# GARS1, Glycine--tRNA ligase, Macaca mulatta

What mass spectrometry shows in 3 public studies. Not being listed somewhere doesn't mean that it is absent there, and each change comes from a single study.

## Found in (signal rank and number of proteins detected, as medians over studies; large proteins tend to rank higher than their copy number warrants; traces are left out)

* pancreas  rank 330 of 5300 (1 study)
* pituitary gland  rank 920 of 7200 (1 study)
* hypothalamus  rank 840 of 6100 (1 study)
* hippocampus  rank 880 of 5800 (1 study)
* supramarginal gyrus  rank 920 of 6200 (1 study)
* superior temporal gyrus  rank 980 of 6000 (1 study)
* skin of back  rank 920 of 5300 (1 study)
* frontal pole  rank 1000 of 6000 (1 study)
* thymus  rank 1200 of 6800 (1 study)
* cecum  rank 1300 of 6500 (1 study)
* facial skin  rank 940 of 3400 (1 study)
* ileocecum  rank 1200 of 5300 (1 study)
* duodenum  rank 1300 of 5900 (1 study)
* adrenal gland  rank 1400 of 7100 (1 study)
* lung  rank 1400 of 6200 (1 study)
* stomach  rank 1400 of 6600 (1 study)
* spleen  rank 1400 of 6400 (1 study)
* ovary  rank 1300 of 4400 (1 study)
* skeletal muscle  rank 950 of 2000 (1 study)
* aortic arch  rank 1500 of 4800 (1 study)
* fallopian tube  rank 1700 of 6400 (1 study)
* liver  rank 1600 of 4900 (1 study)
* primary visual cortex  rank 810 of 1200 (1 study)
* carotid artery  rank 1600 of 4500 (1 study)
* entorhinal cortex  rank 850 of 1300 (1 study)
* femoral artery  rank 1400 of 3500 (1 study)
* kidney  rank 1900 of 5900 (1 study)
* heart  rank 1500 of 3300 (1 study)
* uterus  rank 1800 of 4800 (1 study)
* thyroid gland  rank 1900 of 5000 (1 study)

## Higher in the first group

* gestation day 110 vs day 85 [albumin-depleted amniotic fluid from pregnant rhesus macaques]: 1.3× (n=7)